Mus musculus Tgfb2 – Transforming growth factor beta-2 proprotein

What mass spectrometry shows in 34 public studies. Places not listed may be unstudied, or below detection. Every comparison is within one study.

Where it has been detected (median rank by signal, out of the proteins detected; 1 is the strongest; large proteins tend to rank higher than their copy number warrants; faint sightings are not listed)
cerebrospinal fluid — rank 680 of 1900 (4 studies, 650 to 1000)
peritoneal macrophages — rank 1800 of 6800 (1 study)
saliva — rank 1300 of 2700 (1 study)
lung fibroblasts — rank 2100 of 7100 (1 study)
NCU10K cells — rank 2300 of 3600 (1 study)
skeletal muscle — rank 2400 of 3700 (1 study)
thoracic aorta — rank 3600 of 7900 (1 study)
embryonic fibroblasts — rank 3600 of 6700 (5 studies, 1900 to 5000)
spinal cord stem cell cultures — rank 3900 of 7700 (1 study)
embryo head — rank 3900 of 7400 (1 study)
podocytes — rank 4000 of 7400 (1 study)
retina — rank 3800 of 6500 (2 studies, 3100 to 4500)
somites — rank 4800 of 7500 (1 study)
hippocampal neurons — rank 5200 of 8000 (1 study)

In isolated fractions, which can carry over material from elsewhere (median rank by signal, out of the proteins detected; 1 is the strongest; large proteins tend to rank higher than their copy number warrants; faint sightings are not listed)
reprogrammed hepatocytes, culture medium — rank 74 of 1700 (1 study)
bone marrow neutrophils, neutrophil extracellular traps (Mus musculus with SFTS virus) — rank 780 of 4200 (1 study)

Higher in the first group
secreted proteins in concentrated culture supernatant of mouse 9091 pancreatic cancer cells; trametinib plus nintedanib (7 days) vs untreated: 1.7x (n=3)
whole aorta of Srf-floxed mice treated with tamoxifen; angiotensin II infusion vs no angiotensin II, in control mice: 1.8x (n=6)
C2C12 mouse myotubes; T-cadherin siRNA vs control siRNA: 1.6x (n=4)
heart tissue of mice; heterozygous Chchd10 mutant knock-in vs wild type: 2.3x (n=4)
primary hepatocytes isolated from mouse liver, cultured; Lrrc58 siRNA B vs scramble siRNA: 1.6x (n=5)
right ventricle of mice; Pkp2 conditional knockout vs control: 1.6x (n=5)

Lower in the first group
mouse embryonic fibroblasts with non-phosphorylatable eIF2α (S51A, A/A); 200 nM halofuginone (5 h) vs untreated, in eIF2α A/A cells: 1.4x (n=2)
whole lung of C57BL/6 mice; old (24 months) vs young (3 months): quantified only in young (n=4)
mouse MIN6 pancreatic beta-cells; Tmed6 knockdown vs control: 2.6x (n=4)
conditioned medium of cultured pancreatic cancer cells derived from KPCP mouse tumors; BB94 vs DMSO: 1.8x (n=3)

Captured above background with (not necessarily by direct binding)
primary hippocampal neurons from wild-type neonatal mice cultured to DIV12, biotinylated by antibody-guided proximity labeling; anti-IgLON5 antibody-induced IgLON5 cluster proximity labeling vs control IgG labeling: 3.3x (n=4)

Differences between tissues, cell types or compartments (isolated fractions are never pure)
Mus musculus; cranial vs spinal motor neurons, both untreated at 0 h: 2.9x lower (n=2)
Mus musculus; somites vs anterior PSM at timepoint 2: 2.2x higher (n=4)